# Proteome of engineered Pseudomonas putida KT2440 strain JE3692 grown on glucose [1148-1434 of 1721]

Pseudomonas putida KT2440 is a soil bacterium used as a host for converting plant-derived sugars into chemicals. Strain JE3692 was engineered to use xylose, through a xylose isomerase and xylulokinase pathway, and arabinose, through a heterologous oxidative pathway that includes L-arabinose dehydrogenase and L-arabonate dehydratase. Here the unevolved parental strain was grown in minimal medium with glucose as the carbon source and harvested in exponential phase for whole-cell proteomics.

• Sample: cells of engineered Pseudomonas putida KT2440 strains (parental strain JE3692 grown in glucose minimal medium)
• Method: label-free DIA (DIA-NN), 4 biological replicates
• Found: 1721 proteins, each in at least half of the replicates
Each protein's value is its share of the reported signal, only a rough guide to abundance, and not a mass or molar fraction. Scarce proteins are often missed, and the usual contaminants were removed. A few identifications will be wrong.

| Gene | Accession | Description | Abundance (ppm) | Found in |
| --- | --- | --- | --- | --- |
| ruvB | Q88NJ0 | Holliday junction branch migration complex subunit RuvB | 62 | 4/4 |
| mnmE | P0A175 | tRNA modification GTPase MnmE | 62 | 4/4 |
| fmt | Q88RR2 | Methionyl-tRNA formyltransferase | 62 | 4/4 |
| PP_1992 | Q88LE2 | Semialdehyde dehydrogenase family protein | 62 | 3/4 |
| PP_2206 | Q88KT3 | Peptidase, U32 family | 61 | 4/4 |
| PP_3602 | Q88GW5 | Ketoglutarate semialdehyde dehydrogenase | 61 | 4/4 |
| PP_1190 | Q88NL7 | DUF1456 family protein | 61 | 4/4 |
| PP_0883 | Q88PG7 | Porin, putative | 61 | 3/4 |
| PP_3097 | Q88IA2 | Type VI secretion system baseplate subunit TssF | 61 | 3/4 |
| rnk | Q88CF8 | Nucleoside diphosphate kinase regulator | 61 | 4/4 |
| cyaA | Q88CF9 | Adenylate cyclase | 60 | 4/4 |
| PP_0859 | Q88PJ1 | Carbon-nitrogen hydrolase family protein | 60 | 4/4 |
| apt | Q88F33 | Adenine phosphoribosyltransferase | 60 | 3/4 |
| dapF | Q88CF3 | Diaminopimelate epimerase | 60 | 4/4 |
| iscA | Q88PK6 | Iron-binding protein IscA | 60 | 4/4 |
| rarD-3 | Q88GE8 | RarD protein | 60 | 4/4 |
| aspA | Q88C45 | Aspartate ammonia-lyase | 59 | 4/4 |
| alr | Q88GJ9 | Broad specificity amino-acid racemase | 59 | 4/4 |
| PP_3127 | Q88I74 | Exopolysaccharide transport protein, putative | 59 | 4/4 |
| gloB | Q88FF3 | Hydroxyacylglutathione hydrolase | 59 | 4/4 |
| PP_3087 | Q88IB2 | Excinuclease ABC, A subunit, putative | 59 | 4/4 |
| PP_1822 | Q88LV5 | GST N-terminal domain-containing protein | 59 | 3/4 |
| PP_3104 | Q88I95 | Uncharacterized protein | 59 | 4/4 |
| PP_2036 | Q88L99 | Dihydrodipicolinate synthase, putative | 58 | 4/4 |
| fliM | Q88EU5 | Flagellar motor switch protein FliM | 58 | 4/4 |
| PP_5174 | Q88CK6 | Efflux membrane fusion protein, RND family | 58 | 4/4 |
| PP_4905 | Q88DC2 | Motility protein, MotA family | 58 | 4/4 |
| PP_0226 | Q88RA7 | Cysteine ABC transporter, permease protein, putative | 58 | 4/4 |
| aroQ1 | Q88QD4 | 3-dehydroquinate dehydratase 1 | 58 | 4/4 |
| psd | Q88DB9 | Phosphatidylserine decarboxylase proenzyme | 58 | 4/4 |
| cfa | Q88JB5 | Cyclopropane-fatty-acyl-phospholipid synthase | 58 | 4/4 |
| hyi | Q88F02 | Hydroxypyruvate isomerase | 58 | 4/4 |
| kdsA1 | Q88MG0 | 2-dehydro-3-deoxyphosphooctonate aldolase 1 | 58 | 4/4 |
| epd | Q88D63 | D-erythrose-4-phosphate dehydrogenase | 57 | 4/4 |
| PP_4476 | Q88EI6 | Topoisomerase II | 57 | 4/4 |
| PP_3699 | Q88GM2 | Uncharacterized protein | 57 | 4/4 |
| hemH | Q88PV4 | Ferrochelatase | 57 | 4/4 |
| PP_2505 | Q88JY8 | GAF domain/GGDEF domain protein | 57 | 4/4 |
| PP_0888 | Q88PG2 | Response regulator | 57 | 4/4 |
| thiE | Q88DP1 | Thiamine-phosphate synthase | 57 | 4/4 |
| PP_1901 | Q88LM8 | UPF0434 protein PP_1901 | 56 | 4/4 |
| PP_0411 | Q88QS7 | Polyamine-transporting ATPase | 56 | 2/4 |
| PP_3924 | Q88G02 | SCP2 domain-containing protein | 56 | 4/4 |
| ubiH | Q88CI2 | 2-octaprenyl-6-methoxyphenyl hydroxylase | 56 | 4/4 |
| PP_1789 | Q88LY7 | Hydrolase, haloacid dehalogenase-like family | 56 | 4/4 |
| PP_0886 | Q88PG4 | DUF541 domain-containing protein | 56 | 4/4 |
| pstS | Q88C54 | Phosphate ABC transporter, periplasmic phosphate-binding protein | 56 | 3/4 |
| PP_5165 | Q88CL5 | Lipoprotein, putative | 56 | 4/4 |
| ribE-1 | Q88QH8 | Riboflavin synthase, alpha subunit | 56 | 4/4 |
| codA | Q88I13 | Cytosine deaminase | 56 | 3/4 |
| PP_0639 | Q88Q59 | DUF4276 family protein | 56 | 3/4 |
| PP_1214 | Q88NJ3 | Probable transcriptional regulatory protein PP_1214 | 55 | 4/4 |
| sspA | Q88N92 | Stringent starvation protein A | 55 | 4/4 |
| rsgA | Q88DC4 | Small ribosomal subunit biogenesis GTPase RsgA | 55 | 4/4 |
| gacA | Q88FJ6 | DNA-binding response regulator GacA | 55 | 3/4 |
| PP_3126 | Q88I75 | Polysaccharide export protein, putative | 55 | 4/4 |
| bioF | Q88QX1 | 8-amino-7-oxononanoate synthase | 54 | 4/4 |
| ttcA | Q88MD2 | tRNA-cytidine(32) 2-sulfurtransferase | 54 | 4/4 |
| PP_5070 | Q88CW0 | ParA family protein | 54 | 4/4 |
| PP_4066 | Q88FM3 | Enoyl-CoA hydratase, putative | 54 | 4/4 |
| PP_1666 | Q88MA8 | DUF2066 domain-containing protein | 54 | 4/4 |
| recN | Q88DU0 | DNA repair protein RecN | 54 | 4/4 |
| rsmG | P0A124 | Ribosomal RNA small subunit methyltransferase G | 54 | 4/4 |
| PP_4200 | Q88F98 | Solute-binding protein family 3/N-terminal domain-containing protein | 53 | 4/4 |
| PP_1209 | Q88NJ8 | Cold-shock domain family protein | 53 | 4/4 |
| PP_1775 | Q88M01 | Metallo-beta-lactamase family protein | 53 | 4/4 |
| PP_0140 | Q88RI9 | Mce/MlaD domain-containing protein | 53 | 4/4 |
| radA | Q88E24 | DNA repair protein radA | 53 | 4/4 |
| flgG | Q88ER8 | Flagellar basal-body rod protein FlgG | 53 | 3/4 |
| selD | P59392 | Selenide, water dikinase | 53 | 4/4 |
| PP_5203 | Q88CH8 | 5-formyltetrahydrofolate cyclo-ligase | 52 | 4/4 |
| fadAx | Q88KS4 | 3-ketoacyl-CoA thiolase | 52 | 4/4 |
| PP_2936 | Q88IR3 | ABC transporter, ATP-binding protein | 52 | 4/4 |
| PP_4921 | Q88DA6 | Transporter, NCS1 nucleoside transporter family | 52 | 3/4 |
| PP_5279 | Q88CA2 | (S)-ureidoglycine aminohydrolase cupin domain-containing protein | 52 | 4/4 |
| PP_1207 | Q88NK0 | HIT domain-containing protein | 52 | 4/4 |
| fadH | Q88LC7 | 2,4-dienoyl-CoA reductase FadH | 52 | 4/4 |
| PP_5084 | Q88CU6 | Penicillin-binding protein | 52 | 4/4 |
| ftsX | Q88CS1 | Cell division protein FtsX | 52 | 4/4 |
| hprA | Q88PT6 | Glycerate dehydrogenase | 51 | 4/4 |
| waaF | Q88QZ3 | Heptosyltransferase II | 51 | 4/4 |
| PP_1289 | Q88NC3 | UPF0246 protein PP_1289 | 51 | 4/4 |
| prmA | Q88DK7 | Ribosomal protein L11 methyltransferase | 51 | 4/4 |
| ttg2B | Q88P93 | Toluene tolerance ABC efflux transporter, permease | 51 | 4/4 |
| cobT | Q88M95 | Nicotinate-nucleotide--dimethylbenzimidazole phosphoribosyltransferase | 50 | 4/4 |
| fliG | Q88ET5 | Flagellar motor switch protein FliG | 50 | 4/4 |
| PP_4447 | Q88EL5 | DUF4297 domain-containing protein | 50 | 4/4 |
| PP_3506 | Q88H59 | Magnesium chelatase, subunit ChII | 50 | 4/4 |
| PP_4053 | Q88FN6 | Glycosyl hydrolase, putative | 49 | 4/4 |
| PP_5147 | Q88CN3 | Hydrolase, haloacid dehalogenase-like family | 49 | 4/4 |
| PP_4961 | Q88D66 | Lipoprotein, putative | 49 | 4/4 |
| PP_1389 | Q88N27 | Oxaloacetate decarboxylase | 49 | 4/4 |
| PP_0738 | Q88PW0 | Conserved domain protein | 49 | 4/4 |
| PP_0370 | Q88QW4 | Acyl-CoA dehydrogenase family protein | 49 | 4/4 |
| aguA | Q88R68 | Agmatine deiminase | 49 | 4/4 |
| lldD | Q88DT3 | L-lactate dehydrogenase | 49 | 4/4 |
| PP_1057 | Q88NZ6 | Transcriptional regulator, PadR family | 48 | 4/4 |
| rimM | Q88MV5 | Ribosome maturation factor RimM | 48 | 4/4 |
| PP_1261 | Q88NF1 | D-isomer specific 2-hydroxyacid dehydrogenase family protein | 48 | 4/4 |
| rubB | Q88C69 | Rubredoxin reductase | 48 | 4/4 |
| bglX | Q88N13 | Periplasmic beta-glucosidase | 48 | 4/4 |
| gcvP2 | Q88CI9 | Glycine dehydrogenase (decarboxylating) 2 | 48 | 3/4 |
| PP_3922 | Q88G04 | SohB protein, peptidase U7 family | 48 | 4/4 |
| PP_4199 | Q88F99 | Lipoprotein, putative | 48 | 4/4 |
| PP_5345 | Q88C38 | Acetyltransferase, GNAT family | 48 | 4/4 |
| PP_1060 | Q88NZ3 | Glutamate synthase, large subunit, putative | 48 | 4/4 |
| cmaX | Q88L50 | CmaX protein | 48 | 4/4 |
| coq7 | Q88QR1 | 3-demethoxyubiquinol 3-hydroxylase | 48 | 4/4 |
| eutC | Q88QF2 | Ethanolamine ammonia-lyase small subunit | 48 | 4/4 |
| gmhA | Q88N89 | Phosphoheptose isomerase | 48 | 4/4 |
| minC | Q88M41 | Probable septum site-determining protein MinC | 48 | 4/4 |
| mcpA | Q88KP1 | Methyl-accepting chemotaxis protein McpA | 47 | 4/4 |
| PP_5330 | Q88C53 | Major facilitator family transporter | 47 | 4/4 |
| glpK | Q88NX8 | Glycerol kinase | 47 | 4/4 |
| PP_2332 | Q88KF8 | Retropepsin-like aspartic endopeptidase domain-containing protein | 47 | 4/4 |
| PP_4562 | Q88EA4 | Uncharacterized protein | 47 | 4/4 |
| PP_0841 | Q88PK9 | Rrf2 family protein | 47 | 4/4 |
| lpxB | Q88MG7 | Lipid-A-disaccharide synthase | 47 | 4/4 |
| dctA | Q88NL9 | C4-dicarboxylate transport protein | 47 | 4/4 |
| PP_1372 | Q88N44 | AAA+ ATPase domain-containing protein | 46 | 4/4 |
| PP_1487 | Q88MT1 | Tellurite resistance TerB family protein | 46 | 4/4 |
| PP_0712 | Q88PY6 | ADP/GDP-polyphosphate phosphotransferase | 46 | 3/4 |
| PP_2476 | Q88K17 | Alcohol dehydrogenase, zinc-containing | 46 | 4/4 |
| PP_4681 | Q88DY7 | YqcC-like domain-containing protein | 46 | 4/4 |
| PP_4313 | Q88EY7 | Peptidyl-prolyl cis-trans isomerase | 46 | 4/4 |
| PP_3067 | Q88ID2 | PIN like domain-containing protein | 46 | 4/4 |
| PP_1313 | Q88N99 | Transcriptional regulator, AraC family | 46 | 4/4 |
| pth | Q88PX8 | Peptidyl-tRNA hydrolase | 46 | 4/4 |
| PP_3527 | Q88H38 | Transcriptional regulator, TetR family | 46 | 4/4 |
| PP_0283 | Q88R51 | Amino acid ABC transporter, ATP-binding protein | 46 | 4/4 |
| sspB | Q88N91 | Stringent starvation protein B | 46 | 3/4 |
| PP_4987 | Q88D41 | Chemotaxis protein, putative | 45 | 3/4 |
| arcD | Q88P51 | Arginine/ornithine antiporter | 45 | 3/4 |
| PP_4100 | Q88FJ5 | Transcriptional regulator, Cro/CI family | 45 | 4/4 |
| PP_2308 | Q88KI2 | Acyl-CoA thioesterase II, putative | 45 | 4/4 |
| erpA | Q88QQ5 | Iron-sulfur cluster insertion protein ErpA | 45 | 4/4 |
| motA | Q88EW6 | Flagellar motor protein MotA | 45 | 4/4 |
| PP_0020 | Q88RV9 | Uncharacterized protein | 45 | 4/4 |
| hisF | Q88R41 | Imidazole glycerol phosphate synthase subunit HisF | 45 | 4/4 |
| PP_2474 | Q88K19 | Glutathione S-transferase family protein | 44 | 4/4 |
| PP_0357 | Q88QX7 | ACT domain protein | 44 | 4/4 |
| PP_2223 | Q88KR7 | Uncharacterized protein | 44 | 4/4 |
| PP_4396 | Q88EQ7 | Flagellar biosynthesis protein FlgN | 44 | 4/4 |
| PP_1788 | Q88LY8 | Uncharacterized protein | 44 | 4/4 |
| tolR | Q88NI7 | Biopolymer transport protein TolR | 44 | 3/4 |
| PP_4770 | Q88DQ3 | DUF2076 domain-containing protein | 44 | 4/4 |
| PP_4904 | Q88DC3 | Motility protein, MotB family | 43 | 4/4 |
| ribF | Q88Q93 | Riboflavin biosynthesis protein | 43 | 4/4 |
| PP_2306 | Q88KI4 | Lipoprotein, putative | 43 | 3/4 |
| PP_0805 | Q88PP3 | Outer membrane efflux protein | 43 | 4/4 |
| PP_5039 | Q88CZ0 | DUF924 domain-containing protein | 43 | 4/4 |
| PP_1475 | Q88MU3 | CAIB/BAIF family protein | 42 | 4/4 |
| braE | Q88NR6 | High-affinity branched-chain amino acid transport protein | 42 | 4/4 |
| cdsA | Q88MH5 | Phosphatidate cytidylyltransferase | 42 | 4/4 |
| PP_4218 | Q88F80 | Lipase/esterase family protein | 42 | 4/4 |
| nadD | Q88DL5 | Probable nicotinate-nucleotide adenylyltransferase | 41 | 4/4 |
| czrR-1 | Q88RV0 | DNA-binding response regulator CzrR | 41 | 4/4 |
| PP_4776 | Q88DP7 | Transcriptional regulator, AsnC family | 41 | 4/4 |
| pilH | Q88D37 | Type IV pili response regulator PilH | 41 | 4/4 |
| PP_2731 | Q88JB8 | Metal ABC transporter ATPase | 41 | 4/4 |
| PP_3140 | Q88I61 | Glycosyl transferase, group 2 family protein | 41 | 4/4 |
| lptC | Q88P97 | Lipopolysaccharide export system protein LptC | 41 | 4/4 |
| estC | Q88NS7 | Carboxylesterase | 41 | 4/4 |
| PP_0777 | Q88PS1 | Glutathione peroxidase | 41 | 4/4 |
| PP_1898 | Q88LN1 | MotA/TolQ/ExbB proton channel family protein | 41 | 3/4 |
| PP_1761 | Q88M14 | Sensory box protein/GGDEF family protein | 41 | 4/4 |
| kdpD | Q88FD9 | Histidine kinase | 41 | 3/4 |
| PP_4213 | Q88F85 | Dipeptidase, putative | 41 | 2/4 |
| PP_1865 | Q877V8 | ISPpu8, transposase | 41 | 4/4 |
| paaH | Q88GG9 | 3-hydroxybutyryl-CoA dehydrogenase | 41 | 4/4 |
| pxpA2 | Q88E89 | 5-oxoprolinase subunit A 2 | 41 | 4/4 |
| PP_4334 | Q88EW8 | ParA family protein | 40 | 4/4 |
| nadK | Q88LC3 | NAD kinase | 40 | 4/4 |
| PP_0707 | Q88PZ1 | Membrane protein, putative | 40 | 4/4 |
| PP_0088 | Q88RP1 | Luciferase-like monooxygenase | 39 | 4/4 |
| dusA | Q88KX0 | tRNA-dihydrouridine(20/20a) synthase | 39 | 4/4 |
| apaG | Q88QT7 | Protein ApaG | 39 | 4/4 |
| PP_4154 | Q88FE3 | ThrB family protein/aminotransferase, class III | 39 | 3/4 |
| PP_1077 | Q88NX6 | Cys-tRNA(Pro)/Cys-tRNA(Cys) deacylase | 39 | 4/4 |
| PP_3644 | Q88GS4 | Monooxygenase subunit, putative | 39 | 2/4 |
| PP_3484 | Q88H77 | Response regulator | 39 | 4/4 |
| recQ | Q88EE9 | ATP-dependent DNA helicase RecQ | 39 | 4/4 |
| PP_1392 | Q88N24 | NAD-binding protein, putative | 39 | 4/4 |
| PP_1013 | Q88P40 | Histidine kinase | 39 | 4/4 |
| PP_2418 | Q88K73 | Iron ABC transporter, periplasmic iron-binding protein, putative | 38 | 4/4 |
| nuoM | Q88FG6 | NADH dehydrogenase I, M subunit | 38 | 2/4 |
| anmK | Q88QQ4 | Anhydro-N-acetylmuramic acid kinase | 38 | 4/4 |
| rlmE | Q88DV0 | Ribosomal RNA large subunit methyltransferase E | 38 | 4/4 |
| PP_2356 | Q88KD4 | Phytochrome family protein, putative | 38 | 4/4 |
| PP_1406 | Q88N10 | DUF4917 domain-containing protein | 38 | 4/4 |
| PP_0382 | Q88QV2 | Carbon-nitrogen hydrolase family protein | 38 | 4/4 |
| mmsB | Q88E02 | 3-hydroxyisobutyrate dehydrogenase | 38 | 4/4 |
| PP_4295 | Q88F05 | Transcriptional regulator, TetR family | 38 | 4/4 |
| PP_4362 | Q88EU1 | HPt domain-containing protein | 38 | 4/4 |
| PP_2165 | Q88KX4 | Response regulator | 38 | 3/4 |
| mutL | Q88DD1 | DNA mismatch repair protein MutL | 38 | 4/4 |
| PP_4824 | Q88DK1 | Sensor histidine kinase/response regulator | 38 | 4/4 |
| PP_0858 | Q88PJ2 | Aminotransferase, class I | 37 | 4/4 |
| PP_4692 | Q88DX6 | Aminotransferase, class I | 37 | 4/4 |
| PP_0139 | Q88RJ0 | Lipoprotein, putative | 37 | 4/4 |
| rhlB | Q88NB7 | ATP-dependent RNA helicase RhlB | 37 | 4/4 |
| PP_0756 | Q88PU2 | Phospholipid/glycerol acyltransferase domain-containing protein | 37 | 4/4 |
| PP_4542 | Q88EC4 | ABC transporter, ATP-binding protein/permease protein, putative | 37 | 4/4 |
| PP_4515 | Q88EF0 | Transcriptional regulator, MarR family | 37 | 4/4 |
| fruK | Q88PQ4 | Phosphofructokinase | 37 | 4/4 |
| bolA | Q88M18 | BolA protein | 37 | 4/4 |
| PP_4849 | Q88DH6 | DnaK protein, putative | 36 | 4/4 |
| PP_5331 | Q88C52 | Long-chain acyl-CoA thioester hydrolase family protein | 36 | 4/4 |
| PP_2351 | Q88KD9 | Acetyl-CoA synthetase, putative | 36 | 4/4 |
| phoU | Q88C58 | Phosphate-specific transport system accessory protein PhoU | 36 | 4/4 |
| PP_1087 | Q88NW6 | Outer membrane protein, OmpA family | 36 | 4/4 |
| PP_1668 | Q88MA6 | DnaA family protein | 36 | 4/4 |
| algW | Q88NB1 | HtrA-like protease AlgW | 36 | 4/4 |
| pcaR | Q88N41 | Pca regulon regulatory protein | 36 | 3/4 |
| PP_3024 | Q88IH5 | ATP-binding protein | 36 | 4/4 |
| apaH | Q88QT8 | Bis(5'-nucleosyl)-tetraphosphatase, symmetrical | 36 | 4/4 |
| PP_0747 | Q88PV1 | Hypoxanthine phosphoribosyltransferase, putative | 36 | 4/4 |
| PP_4819 | Q88DK6 | Zinc finger/thioredoxin putative domain-containing protein | 36 | 3/4 |
| xseA | Q88P26 | Exodeoxyribonuclease 7 large subunit | 35 | 4/4 |
| ccoN-1 | Q88F49 | Cytochrome c oxidase, cbb3-type, subunit I | 35 | 3/4 |
| PP_2540 | Q88JV7 | Oxidoreductase, short-chain dehydrogenase/reductase family | 35 | 3/4 |
| PP_4646 | Q88E22 | Ferredoxin--NADP+ reductase, putative | 35 | 4/4 |
| betB | Q88CW7 | Betaine aldehyde dehydrogenase | 35 | 3/4 |
| ftsI | Q88N82 | Penicillin-binding protein 3 | 35 | 3/4 |
| PP_2436 | Q88K55 | Transcriptional regulator, LysR family | 35 | 4/4 |
| coaE | Q88Q65 | Dephospho-CoA kinase | 35 | 4/4 |
| PP_5252 | Q88CC9 | Amidohydrolase 3 domain-containing protein | 34 | 4/4 |
| exbB | Q88C77 | Ferric siderophore transport system protein ExbB | 34 | 3/4 |
| miaA | Q88DD2 | tRNA dimethylallyltransferase | 34 | 4/4 |
| PP_4657 | Q88E11 | Metallopeptidase, zinc binding | 34 | 4/4 |
| PP_1633 | Q88ME0 | Quorum-sensing-regulated virulence factor | 34 | 4/4 |
| PP_2566 | Q88JT1 | Leucine-rich repeat domain protein | 34 | 3/4 |
| PP_3758 | Q88GG6 | Response regulator/sensor histidine kinase | 34 | 4/4 |
| pcaI | Q88FX5 | 3-oxoadipate CoA-transferase, subunit A | 34 | 3/4 |
| creA | Q88Q06 | CreA protein | 34 | 4/4 |
| trxC | Q88CW1 | Thioredoxin 2 | 34 | 4/4 |
| glgE | Q88FM9 | Alpha-1,4-glucan:maltose-1-phosphate maltosyltransferase | 34 | 3/4 |
| PP_0820 | Q88PM9 | Acetyltransferase, GNAT family | 34 | 3/4 |
| PP_4277 | Q88F22 | Transcriptional regulator, GntR family | 34 | 3/4 |
| lrp | Q88CB0 | Leucine-responsive regulatory protein | 34 | 4/4 |
| benC | Q88I38 | Benzoate dioxygenase, ferredoxin reductase component | 33 | 4/4 |
| PP_1492 | Q88MS6 | Sensor histidine kinase/response regulator | 33 | 3/4 |
| PP_1519 | Q88MQ1 | Lipoprotein, putative | 33 | 4/4 |
| PP_5322 | Q88C61 | Metal ion transporter, putative | 33 | 4/4 |
| PP_1946 | Q88LI6 | Oxidoreductase, short chain dehydrogenase/reductase family | 33 | 4/4 |
| PP_1069 | Q88NY4 | Amino acid ABC transporter, permease protein | 33 | 2/4 |
| folP | Q88DV2 | Dihydropteroate synthase | 33 | 3/4 |
| cobQ | Q88M97 | Cobyric acid synthase | 33 | 4/4 |
| PP_0215 | Q88RB8 | Response regulator | 32 | 4/4 |
| glpR | Q88NX9 | Glycerol-3-phosphate regulon repressor | 32 | 4/4 |
| prfA | Q88PW5 | Peptide chain release factor 1 | 32 | 4/4 |
| ntrC | Q88CY1 | Two-component response regulator NtrC | 32 | 4/4 |
| nhaA2 | Q88FW9 | Na(+)/H(+) antiporter NhaA 2 | 32 | 4/4 |
| hisI | Q88D15 | Phosphoribosyl-AMP cyclohydrolase | 32 | 3/4 |
| phoB | Q88C63 | DNA-binding response regulator PhoB | 31 | 4/4 |
| rlmJ | Q88D82 | Ribosomal RNA large subunit methyltransferase J | 31 | 4/4 |
| dapE | Q88MP5 | Succinyl-diaminopimelate desuccinylase | 31 | 4/4 |
| PP_0735 | Q88PW3 | Molybdopterin biosynthesis MoeB protein, putative | 31 | 4/4 |
| PP_4002 | Q88FT0 | ATPase, AAA family | 31 | 4/4 |
| pvdE | Q88F82 | Pyoverdine ABC export system, permease/ATP-binding protein | 31 | 3/4 |
| PP_3603 | Q88GW4 | Transcriptional regulator, GntR family | 31 | 4/4 |
| PP_3155 | Q88I46 | Outer membrane ferric siderophore receptor, putative | 31 | 4/4 |
| PP_2032 | Q88LA3 | ATPase, putative | 30 | 3/4 |
| rep | Q88CB7 | ATP-dependent DNA helicase Rep | 30 | 4/4 |
| PP_0695 | Q88Q03 | Uncharacterized protein | 30 | 4/4 |
| cheB3 | Q88MS5 | Protein-glutamate methylesterase/protein-glutamine glutaminase of group 3 operon | 30 | 3/4 |
| engB | Q88RK5 | Probable GTP-binding protein EngB | 30 | 3/4 |
| dxr | Q88MH4 | 1-deoxy-D-xylulose 5-phosphate reductoisomerase | 30 | 4/4 |
| kup | Q88NK7 | Probable potassium transport system protein Kup | 30 | 4/4 |
| PP_1349 | Q88N66 | Corrinoid adenosyltransferase | 29 | 4/4 |
| aroE-1 | Q88RQ5 | Shikimate dehydrogenase (NADP(+)) | 29 | 4/4 |
| PP_0509 | Q88QI3 | Uncharacterized protein | 29 | 4/4 |
| PP_2130 | Q88L07 | Soluble lytic transglycosylase, putative | 29 | 4/4 |
| PP_0580 | Q88QB4 | MaoC domain protein | 29 | 4/4 |
| murB | Q88LM5 | UDP-N-acetylenolpyruvoylglucosamine reductase | 29 | 3/4 |
| folK-2 | Q88DX0 | 2-amino-4-hydroxy-6-hydroxymethyldihydropteridine pyrophosphokinase | 29 | 4/4 |
| PP_0299 | Q88R35 | Uncharacterized protein | 29 | 3/4 |
| trmJ | Q88PL1 | tRNA (cytidine/uridine-2'-O-)-methyltransferase TrmJ | 29 | 4/4 |
| cysE | Q88PL0 | Serine O-acetyltransferase | 29 | 4/4 |
| trpF | Q88LE0 | N-(5'-phosphoribosyl)anthranilate isomerase | 29 | 4/4 |
| ttgB | Q88N31 | Probable efflux pump membrane transporter TtgB | 29 | 4/4 |
| PP_5235 | Q88CE6 | Ubiquinone biosynthesis accessory factor UbiK | 29 | 4/4 |
| PP_4051 | Q88FN8 | Malto-oligosyltrehalose trehalohydrolase | 29 | 4/4 |
| recB | Q88DZ5 | RecBCD enzyme subunit RecB | 28 | 3/4 |
| pdxA | Q88QT5 | 4-hydroxythreonine-4-phosphate dehydrogenase | 28 | 4/4 |
| PP_4940 | Q88D87 | Glycosyltransferase | 28 | 4/4 |
| cheR2 | Q88ER1 | Chemotaxis protein methyltransferase Cher2 | 28 | 3/4 |